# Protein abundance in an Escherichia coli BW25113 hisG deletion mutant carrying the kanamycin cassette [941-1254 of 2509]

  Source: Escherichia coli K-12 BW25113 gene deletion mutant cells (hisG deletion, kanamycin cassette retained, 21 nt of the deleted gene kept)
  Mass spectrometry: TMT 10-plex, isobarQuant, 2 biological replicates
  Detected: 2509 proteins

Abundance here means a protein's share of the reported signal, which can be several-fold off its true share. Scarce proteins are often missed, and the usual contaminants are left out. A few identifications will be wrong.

| rank | gene | name | share (%) |
| --- | --- | --- | --- |
| 941 | lptG | Lipopolysaccharide export system permease protein LptG | 0.022 |
| 942 | nanE | Putative N-acetylmannosamine-6-phosphate 2-epimerase | 0.022 |
| 943 | ispF | 2-C-methyl-D-erythritol 2,4-cyclodiphosphate synthase | 0.021 |
| 944 | cytR | HTH-type transcriptional repressor CytR | 0.021 |
| 945 | btsT | Pyruvate/proton symporter BtsT | 0.021 |
| 946 | waaC | Lipopolysaccharide heptosyltransferase 1 | 0.021 |
| 947 | dsbC | Thiol:disulfide interchange protein DsbC | 0.021 |
| 948 | srlR | Glucitol operon repressor | 0.021 |
| 949 | msrB | Peptide methionine sulfoxide reductase MsrB | 0.021 |
| 950 | rraB | Regulator of ribonuclease activity B | 0.021 |
| 951 | hinT | Purine nucleoside phosphoramidase | 0.021 |
| 952 | iscR | HTH-type transcriptional regulator IscR | 0.021 |
| 953 | yqfB | N(4)-acetylcytidine amidohydrolase | 0.021 |
| 954 | ydhF | Oxidoreductase YdhF | 0.021 |
| 955 | ftsQ | Cell division protein FtsQ | 0.021 |
| 956 | dnaC | Replicative helicase loader DnaC | 0.021 |
| 957 | yggE | Uncharacterized protein YggE | 0.021 |
| 958 | mrdA | Peptidoglycan D,D-transpeptidase MrdA | 0.021 |
| 959 | rfbD | dTDP-4-dehydrorhamnose reductase | 0.021 |
| 960 | blc | Outer membrane lipoprotein Blc | 0.021 |
| 961 | mlaA | Intermembrane phospholipid transport system lipoprotein MlaA | 0.021 |
| 962 | moeA | Molybdopterin molybdenumtransferase | 0.02 |
| 963 | nlpE | Lipoprotein NlpE | 0.02 |
| 964 | gmk | Guanylate kinase | 0.02 |
| 965 | galT | Galactose-1-phosphate uridylyltransferase | 0.02 |
| 966 | nemA | N-ethylmaleimide reductase | 0.02 |
| 967 | yrdA | Protein YrdA | 0.02 |
| 968 | ushA | Protein UshA | 0.02 |
| 969 | def | Peptide deformylase | 0.02 |
| 970 | yciA | Acyl-CoA thioester hydrolase YciA | 0.02 |
| 971 | serB | Phosphoserine phosphatase | 0.02 |
| 972 | folP | Dihydropteroate synthase | 0.02 |
| 973 | yaaA | DNA-binding and peroxide stress resistance protein YaaA | 0.02 |
| 974 | yciK | Uncharacterized oxidoreductase YciK | 0.02 |
| 975 | ybcJ | Putative RNA-binding protein YbcJ | 0.02 |
| 976 | ubiK | Ubiquinone biosynthesis accessory factor UbiK | 0.02 |
| 977 | ftsA | Cell division protein FtsA | 0.02 |
| 978 | hexR | HTH-type transcriptional regulator HexR | 0.02 |
| 979 | uvrC | UvrABC system protein C | 0.02 |
| 980 | ygiB | UPF0441 protein YgiB | 0.02 |
| 981 | plaP | Low-affinity putrescine importer PlaP | 0.02 |
| 982 | wecG | UDP-N-acetyl-D-mannosaminuronic acid transferase | 0.02 |
| 983 | yceI | Protein YceI | 0.02 |
| 984 | lolA | Outer-membrane lipoprotein carrier protein | 0.02 |
| 985 | panD | Aspartate 1-decarboxylase | 0.02 |
| 986 | yajD | Putative HNH nuclease YajD | 0.02 |
| 987 | ilvE | Branched-chain-amino-acid aminotransferase | 0.02 |
| 988 | yhbS | Uncharacterized N-acetyltransferase YhbS | 0.02 |
| 989 | agaR | Putative aga operon transcriptional repressor | 0.02 |
| 990 | rlmJ | Ribosomal RNA large subunit methyltransferase J | 0.02 |
| 991 | rlpA | Endolytic peptidoglycan transglycosylase RlpA | 0.02 |
| 992 | ygiM | Uncharacterized protein YgiM | 0.02 |
| 993 | helD | DNA helicase IV | 0.02 |
| 994 | preA | NAD-dependent dihydropyrimidine dehydrogenase subunit PreA | 0.02 |
| 995 | evgA | DNA-binding transcriptional activator EvgA | 0.019 |
| 996 | atpB | ATP synthase subunit a | 0.019 |
| 997 | yjiM | Putative dehydratase subunit YjiM | 0.019 |
| 998 | hisH | Imidazole glycerol phosphate synthase subunit HisH | 0.019 |
| 999 | gph | Phosphoglycolate phosphatase | 0.019 |
| 1000 | mcrB | Type IV methyl-directed restriction enzyme EcoKMcrB subunit | 0.019 |
| 1001 | lrhA | Probable HTH-type transcriptional regulator LrhA | 0.019 |
| 1002 | glnQ | Glutamine transport ATP-binding protein GlnQ | 0.019 |
| 1003 | sra | Stationary-phase-induced ribosome-associated protein | 0.019 |
| 1004 | ybaL | Putative cation/proton antiporter YbaL | 0.019 |
| 1005 | nfo | Endonuclease 4 | 0.019 |
| 1006 | lpxA | Acyl-[acyl-carrier-protein]--UDP-N-acetylglucosamine O-acyltransferase | 0.019 |
| 1007 | allR | HTH-type transcriptional repressor AllR | 0.019 |
| 1008 | rdgB | dITP/XTP pyrophosphatase | 0.019 |
| 1009 | mnmE | tRNA modification GTPase MnmE | 0.019 |
| 1010 | lpxM | Lipid A biosynthesis myristoyltransferase | 0.019 |
| 1011 | ibpA | Small heat shock protein IbpA | 0.019 |
| 1012 | fadB | Fatty acid oxidation complex subunit alpha | 0.019 |
| 1013 | erpA | Iron-sulfur cluster insertion protein ErpA | 0.019 |
| 1014 | mog | Molybdopterin adenylyltransferase | 0.019 |
| 1015 | cysE | Serine acetyltransferase | 0.019 |
| 1016 | ftsP | Cell division protein FtsP | 0.019 |
| 1017 | waaY | Lipopolysaccharide core heptose(II) kinase WaaY | 0.019 |
| 1018 | queC | 7-cyano-7-deazaguanine synthase | 0.019 |
| 1019 | queE | 7-carboxy-7-deazaguanine synthase | 0.019 |
| 1020 | hisI | Histidine biosynthesis bifunctional protein HisIE | 0.018 |
| 1021 | rlmE | Ribosomal RNA large subunit methyltransferase E | 0.018 |
| 1022 | rihA | Pyrimidine-specific ribonucleoside hydrolase RihA | 0.018 |
| 1023 | engB | Probable GTP-binding protein EngB | 0.018 |
| 1024 | hemC | Porphobilinogen deaminase | 0.018 |
| 1025 | btuR | Corrinoid adenosyltransferase | 0.018 |
| 1026 | ycbZ | Putative Lon protease homolog | 0.018 |
| 1027 | ydiJ | D-2-hydroxyglutarate dehydrogenase | 0.018 |
| 1028 | waaJ | Lipopolysaccharide 1,2-glucosyltransferase | 0.018 |
| 1029 | ybgC | Acyl-CoA thioester hydrolase YbgC | 0.018 |
| 1030 | gdhA | NADP-specific glutamate dehydrogenase | 0.018 |
| 1031 | ruvB | Holliday junction branch migration complex subunit RuvB | 0.018 |
| 1032 | rraA | Regulator of ribonuclease activity A | 0.018 |
| 1033 | mqo | Malate:quinone oxidoreductase | 0.018 |
| 1034 | hisC | Histidinol-phosphate aminotransferase | 0.018 |
| 1035 | djlA | Co-chaperone protein DjlA | 0.018 |
| 1036 | cysQ | 3'(2'),5'-bisphosphate nucleotidase CysQ | 0.018 |
| 1037 | fadD | Long-chain-fatty-acid--CoA ligase | 0.018 |
| 1038 | ybgI | GTP cyclohydrolase 1 type 2 homolog | 0.018 |
| 1039 | dnaQ | DNA polymerase III subunit epsilon | 0.018 |
| 1040 | ycfH | Uncharacterized metal-dependent hydrolase YcfH | 0.018 |
| 1041 | ytfE | Iron-sulfur cluster repair protein YtfE | 0.018 |
| 1042 | udk | Uridine kinase | 0.018 |
| 1043 | mltG | Endolytic murein transglycosylase | 0.018 |
| 1044 | aroB | 3-dehydroquinate synthase | 0.018 |
| 1045 | birA | Bifunctional ligase/repressor BirA | 0.018 |
| 1046 | srlB | PTS system glucitol/sorbitol-specific EIIA component | 0.018 |
| 1047 | yhaM | UPF0597 protein YhaM | 0.018 |
| 1048 | yeiR | Zinc chaperone YeiR | 0.018 |
| 1049 | tdcD | Propionate kinase | 0.018 |
| 1050 | feoB | Fe(2+) transporter FeoB | 0.018 |
| 1051 | pqqU | Pyrroloquinoline quinone transporter | 0.018 |
| 1052 | yfeD | Uncharacterized protein YfeD | 0.018 |
| 1053 | nagZ | Beta-hexosaminidase | 0.018 |
| 1054 | frdC | Fumarate reductase subunit C | 0.018 |
| 1055 | nanT | Sialic acid transporter NanT | 0.017 |
| 1056 | amiB | N-acetylmuramoyl-L-alanine amidase AmiB | 0.017 |
| 1057 | gltD | Glutamate synthase [NADPH] small chain | 0.017 |
| 1058 | ybjI | 5-amino-6-(5-phospho-D-ribitylamino)uracil phosphatase YbjI | 0.017 |
| 1059 | tdcF | Putative reactive intermediate deaminase TdcF | 0.017 |
| 1060 | speG | Spermidine N(1)-acetyltransferase | 0.017 |
| 1061 | tas | Protein tas | 0.017 |
| 1062 | dxr | 1-deoxy-D-xylulose 5-phosphate reductoisomerase | 0.017 |
| 1063 | pdxJ | Pyridoxine 5'-phosphate synthase | 0.017 |
| 1064 | narP | Nitrate/nitrite response regulator protein NarP | 0.017 |
| 1065 | yjgR | Uncharacterized protein YjgR | 0.017 |
| 1066 | wbbJ | Putative lipopolysaccharide biosynthesis O-acetyl transferase WbbJ | 0.017 |
| 1067 | waaG | Lipopolysaccharide glucosyltransferase WaaG | 0.017 |
| 1068 | nanR | HTH-type transcriptional repressor NanR | 0.017 |
| 1069 | alaC | Glutamate-pyruvate aminotransferase AlaC | 0.017 |
| 1070 | waaQ | Lipopolysaccharide heptosyltransferase 3 | 0.017 |
| 1071 | araF | L-arabinose-binding periplasmic protein | 0.017 |
| 1072 | thiL | Thiamine-monophosphate kinase | 0.017 |
| 1073 | sbcB | Exodeoxyribonuclease I | 0.017 |
| 1074 | fliC | Flagellin | 0.017 |
| 1075 | rarA | Replication-associated recombination protein A | 0.017 |
| 1076 | dgkA | Diacylglycerol kinase | 0.017 |
| 1077 | cydD | Glutathione/L-cysteine transport system ATP-binding/permease protein CydD | 0.017 |
| 1078 | yciT | Uncharacterized HTH-type transcriptional regulator YciT | 0.017 |
| 1079 | kdsD | Arabinose 5-phosphate isomerase KdsD | 0.017 |
| 1080 | queA | S-adenosylmethionine:tRNA ribosyltransferase-isomerase | 0.017 |
| 1081 | lolC | Lipoprotein-releasing system transmembrane protein LolC | 0.017 |
| 1082 | xerC | Tyrosine recombinase XerC | 0.017 |
| 1083 | ybhG | UPF0194 membrane protein YbhG | 0.017 |
| 1084 | tsaE | tRNA threonylcarbamoyladenosine biosynthesis protein TsaE | 0.017 |
| 1085 | glnG | DNA-binding transcriptional regulator NtrC | 0.017 |
| 1086 | dcyD | D-cysteine desulfhydrase | 0.017 |
| 1087 | dctA | Aerobic C4-dicarboxylate transport protein | 0.017 |
| 1088 | yfdI | Uncharacterized protein YfdI | 0.017 |
| 1089 | argP | HTH-type transcriptional regulator ArgP | 0.017 |
| 1090 | yccU | Uncharacterized protein YccU | 0.017 |
| 1091 | argD | Acetylornithine/succinyldiaminopimelate aminotransferase | 0.017 |
| 1092 | lpoB | Penicillin-binding protein activator LpoB | 0.016 |
| 1093 | yihD | Protein YihD | 0.016 |
| 1094 | clsA | Cardiolipin synthase A | 0.016 |
| 1095 | dhaL | PEP-dependent dihydroxyacetone kinase, ADP-binding subunit DhaL | 0.016 |
| 1096 | menF | Isochorismate synthase MenF | 0.016 |
| 1097 | elbB | Glyoxalase ElbB | 0.016 |
| 1098 | mltA | Membrane-bound lytic murein transglycosylase A | 0.016 |
| 1099 | rdsA | Ribosomal RNA dihydrouridine synthase | 0.016 |
| 1100 | aroE | Shikimate dehydrogenase (NADP(+)) | 0.016 |
| 1101 | lpxC | UDP-3-O-acyl-N-acetylglucosamine deacetylase | 0.016 |
| 1102 | yciH | Uncharacterized protein YciH | 0.016 |
| 1103 | yhaJ | Probable HTH-type transcriptional regulator YhaJ | 0.016 |
| 1104 | ung | Uracil-DNA glycosylase | 0.016 |
| 1105 | ydjA | Putative NAD(P)H nitroreductase YdjA | 0.016 |
| 1106 | qorA | Quinone oxidoreductase 1 | 0.016 |
| 1107 | dsbG | Thiol:disulfide interchange protein DsbG | 0.016 |
| 1108 | hdeB | Acid stress chaperone HdeB | 0.016 |
| 1109 | aroD | 3-dehydroquinate dehydratase | 0.016 |
| 1110 | moaC | Cyclic pyranopterin monophosphate synthase | 0.016 |
| 1111 | fecB | Fe(3+) dicitrate-binding periplasmic protein FecB | 0.016 |
| 1112 | dapE | Succinyl-diaminopimelate desuccinylase | 0.016 |
| 1113 | tktB | Transketolase 2 | 0.016 |
| 1114 | uxaA | Altronate dehydratase | 0.016 |
| 1115 | glnE | Bifunctional glutamine synthetase adenylyltransferase/adenylyl-removing enzyme | 0.016 |
| 1116 | truA | tRNA pseudouridine synthase A | 0.016 |
| 1117 | yqjI | Transcriptional regulator YqjI | 0.016 |
| 1118 | dadX | Alanine racemase, catabolic | 0.016 |
| 1119 | fabY | Probable acyltransferase FabY | 0.016 |
| 1120 | mlaF | Intermembrane phospholipid transport system ATP-binding protein MlaF | 0.016 |
| 1121 | gcvH | Glycine cleavage system H protein | 0.016 |
| 1122 | ygiN | Probable quinol monooxygenase YgiN | 0.016 |
| 1123 | mukE | Chromosome partition protein MukE | 0.015 |
| 1124 | glgA | Glycogen synthase | 0.015 |
| 1125 | pncC | Nicotinamide-nucleotide amidohydrolase PncC | 0.015 |
| 1126 | gppA | Guanosine-5'-triphosphate,3'-diphosphate pyrophosphatase | 0.015 |
| 1127 | dut | Deoxyuridine 5'-triphosphate nucleotidohydrolase | 0.015 |
| 1128 | amiA | N-acetylmuramoyl-L-alanine amidase AmiA | 0.015 |
| 1129 | menD | 2-succinyl-5-enolpyruvyl-6-hydroxy-3-cyclohexene-1-carboxylate synthase | 0.015 |
| 1130 | phoU | Phosphate-specific transport system accessory protein PhoU | 0.015 |
| 1131 | hfq | RNA-binding protein Hfq | 0.015 |
| 1132 | rihC | Non-specific ribonucleoside hydrolase RihC | 0.015 |
| 1133 | pgl | 6-phosphogluconolactonase | 0.015 |
| 1134 | yffB | Protein YffB | 0.015 |
| 1135 | zapD | Cell division protein ZapD | 0.015 |
| 1136 | rlmM | Ribosomal RNA large subunit methyltransferase M | 0.015 |
| 1137 | tyrA | T-protein | 0.015 |
| 1138 | nuoE | NADH-quinone oxidoreductase subunit E | 0.015 |
| 1139 | ulaR | HTH-type transcriptional regulator UlaR | 0.015 |
| 1140 | lpxL | Lipid A biosynthesis lauroyltransferase | 0.015 |
| 1141 | rpoZ | DNA-directed RNA polymerase subunit omega | 0.015 |
| 1142 | yghU | Disulfide-bond oxidoreductase YghU | 0.015 |
| 1143 | ftsE | Cell division ATP-binding protein FtsE | 0.015 |
| 1144 | ispU | Ditrans,polycis-undecaprenyl-diphosphate synthase ((2E,6E)-farnesyl-diphosphate specific) | 0.015 |
| 1145 | yebF | Protein YebF | 0.015 |
| 1146 | paeA | Polyamine export protein | 0.015 |
| 1147 | ydhR | Putative monooxygenase YdhR | 0.015 |
| 1148 | rffH | Glucose-1-phosphate thymidylyltransferase 2 | 0.015 |
| 1149 | yhdP | Intermembrane phospholipid transporter YhdP | 0.014 |
| 1150 | sbcC | Nuclease SbcCD subunit C | 0.014 |
| 1151 | yggN | Uncharacterized protein YggN | 0.014 |
| 1152 | rbsD | D-ribose pyranase | 0.014 |
| 1153 | btsR | Transcriptional regulatory protein BtsR | 0.014 |
| 1154 | gabT | 4-aminobutyrate aminotransferase GabT | 0.014 |
| 1155 | mlaD | Intermembrane phospholipid transport system binding protein MlaD | 0.014 |
| 1156 | hypB | Hydrogenase maturation factor HypB | 0.014 |
| 1157 | argH | Argininosuccinate lyase | 0.014 |
| 1158 | glgB | 1,4-alpha-glucan branching enzyme GlgB | 0.014 |
| 1159 | ybhA | Pyridoxal phosphate phosphatase YbhA | 0.014 |
| 1160 | ybeL | Uncharacterized protein YbeL | 0.014 |
| 1161 | hemW | Heme chaperone HemW | 0.014 |
| 1162 | rcsF | Outer membrane lipoprotein RcsF | 0.014 |
| 1163 | zapB | Cell division protein ZapB | 0.014 |
| 1164 | metN | Methionine import ATP-binding protein MetN | 0.014 |
| 1165 | wecC | UDP-N-acetyl-D-mannosamine dehydrogenase | 0.014 |
| 1166 | rapZ | RNase adapter protein RapZ | 0.014 |
| 1167 | envC | Murein hydrolase activator EnvC | 0.014 |
| 1168 | mnmC | tRNA 5-methylaminomethyl-2-thiouridine biosynthesis bifunctional protein MnmC | 0.014 |
| 1169 | pspE | Thiosulfate sulfurtransferase PspE | 0.014 |
| 1170 | yafJ | Putative glutamine amidotransferase YafJ | 0.014 |
| 1171 | ycgL | Protein YcgL | 0.014 |
| 1172 | speC | Constitutive ornithine decarboxylase | 0.014 |
| 1173 | nudF | ADP-ribose pyrophosphatase | 0.014 |
| 1174 | yfcH | Epimerase family protein YfcH | 0.014 |
| 1175 | bepA | Beta-barrel assembly-enhancing protease | 0.014 |
| 1176 | ydjF | Uncharacterized HTH-type transcriptional regulator YdjF | 0.014 |
| 1177 | rcsC | Sensor histidine kinase RcsC | 0.014 |
| 1178 | ycjF | UPF0283 membrane protein YcjF | 0.014 |
| 1179 | csrA | Carbon storage regulator | 0.014 |
| 1180 | patZ | Peptidyl-lysine N-acetyltransferase PatZ | 0.014 |
| 1181 | yjjX | Inosine/xanthosine triphosphatase | 0.014 |
| 1182 | rstA | Transcriptional regulatory protein RstA | 0.014 |
| 1183 | prmA | Ribosomal protein L11 methyltransferase | 0.014 |
| 1184 | sufB | Iron-sulfur cluster assembly protein SufB | 0.014 |
| 1185 | cmoB | tRNA U34 carboxymethyltransferase | 0.014 |
| 1186 | mgsA | Methylglyoxal synthase | 0.014 |
| 1187 | tonB | Protein TonB | 0.014 |
| 1188 | cyaY | Iron-sulfur cluster assembly protein CyaY | 0.014 |
| 1189 | yceH | UPF0502 protein YceH | 0.014 |
| 1190 | tesB | Acyl-CoA thioesterase 2 | 0.014 |
| 1191 | ybdG | Mechanosensing system component YbdG | 0.014 |
| 1192 | frdD | Fumarate reductase subunit D | 0.014 |
| 1193 | ykgE | Uncharacterized protein YkgE | 0.014 |
| 1194 | baeR | Transcriptional regulatory protein BaeR | 0.014 |
| 1195 | loiP | Metalloprotease LoiP | 0.014 |
| 1196 | yehS | Uncharacterized protein YehS | 0.013 |
| 1197 | oppC | Oligopeptide transport system permease protein OppC | 0.013 |
| 1198 | rsmG | Ribosomal RNA small subunit methyltransferase G | 0.013 |
| 1199 | wecF | TDP-N-acetylfucosamine:lipid II N-acetylfucosaminyltransferase | 0.013 |
| 1200 | pcm | Protein-L-isoaspartate O-methyltransferase | 0.013 |
| 1201 | lpxB | Lipid-A-disaccharide synthase | 0.013 |
| 1202 | gstA | Glutathione S-transferase GstA | 0.013 |
| 1203 | insH1 | Transposase InsH for insertion sequence element IS5A | 0.013 |
| 1204 | yjbR | Uncharacterized protein YjbR | 0.013 |
| 1205 | kbp | Potassium binding protein Kbp | 0.013 |
| 1206 | ugpB | sn-glycerol-3-phosphate-binding periplasmic protein UgpB | 0.013 |
| 1207 | trpB | Tryptophan synthase beta chain | 0.013 |
| 1208 | nirC | Nitrite transporter NirC | 0.013 |
| 1209 | csdA | Cysteine desulfurase CsdA | 0.013 |
| 1210 | yheO | Uncharacterized protein YheO | 0.013 |
| 1211 | atoC | Regulatory protein AtoC | 0.013 |
| 1212 | yegD | Uncharacterized chaperone protein YegD | 0.013 |
| 1213 | yfaY | NMN amidohydrolase-like protein YfaY | 0.013 |
| 1214 | cysI | Sulfite reductase [NADPH] hemoprotein beta-component | 0.013 |
| 1215 | murB | UDP-N-acetylenolpyruvoylglucosamine reductase | 0.013 |
| 1216 | hypE | Carbamoyl dehydratase HypE | 0.013 |
| 1217 | rffG | dTDP-glucose 4,6-dehydratase 2 | 0.013 |
| 1218 | ynfF | Probable dimethyl sulfoxide reductase chain YnfF | 0.013 |
| 1219 | poxB | Pyruvate dehydrogenase [ubiquinone] | 0.013 |
| 1220 | rseP | Regulator of sigma-E protease RseP | 0.013 |
| 1221 | proC | Pyrroline-5-carboxylate reductase | 0.013 |
| 1222 | kgtP | Alpha-ketoglutarate permease | 0.013 |
| 1223 | alsB | D-allose-binding periplasmic protein | 0.013 |
| 1224 | rseB | Sigma-E factor regulatory protein RseB | 0.013 |
| 1225 | yojI | ABC transporter ATP-binding/permease protein YojI | 0.013 |
| 1226 | yqgE | UPF0301 protein YqgE | 0.013 |
| 1227 | ydcH | Uncharacterized protein YdcH | 0.013 |
| 1228 | rlmF | Ribosomal RNA large subunit methyltransferase F | 0.013 |
| 1229 | ybiV | Sugar phosphatase YbiV | 0.013 |
| 1230 | bolA | DNA-binding transcriptional regulator BolA | 0.013 |
| 1231 | ravA | Regulatory ATPase RavA | 0.013 |
| 1232 | dacB | D-alanyl-D-alanine carboxypeptidase DacB | 0.013 |
| 1233 | corA | Magnesium transport protein CorA | 0.013 |
| 1234 | dcd | dCTP deaminase | 0.013 |
| 1235 | cdh | CDP-diacylglycerol pyrophosphatase | 0.013 |
| 1236 | yhhW | Quercetin 2,3-dioxygenase | 0.013 |
| 1237 | trmB | tRNA (guanine-N(7)-)-methyltransferase | 0.013 |
| 1238 | dtd | D-aminoacyl-tRNA deacylase | 0.013 |
| 1239 | tatA | Sec-independent protein translocase protein TatA | 0.013 |
| 1240 | eutB | Ethanolamine ammonia-lyase large subunit | 0.012 |
| 1241 | galR | HTH-type transcriptional regulator GalR | 0.012 |
| 1242 | nuoA | NADH-quinone oxidoreductase subunit A | 0.012 |
| 1243 | tesA | Thioesterase 1/protease 1/lysophospholipase L1 | 0.012 |
| 1244 | ftsX | Cell division protein FtsX | 0.012 |
| 1245 | psuG | Pseudouridine-5'-phosphate glycosidase | 0.012 |
| 1246 | ghxP | Guanine/hypoxanthine permease GhxP | 0.012 |
| 1247 | fepA | Ferrienterobactin receptor | 0.012 |
| 1248 | sseB | Protein SseB | 0.012 |
| 1249 | coaD | Phosphopantetheine adenylyltransferase | 0.012 |
| 1250 | apbE | FAD:protein FMN transferase | 0.012 |
| 1251 | pldA | Phospholipase A1 | 0.012 |
| 1252 | astC | Succinylornithine transaminase | 0.012 |
| 1253 | tsaC | Threonylcarbamoyl-AMP synthase | 0.012 |
| 1254 | gntR | HTH-type transcriptional regulator GntR | 0.012 |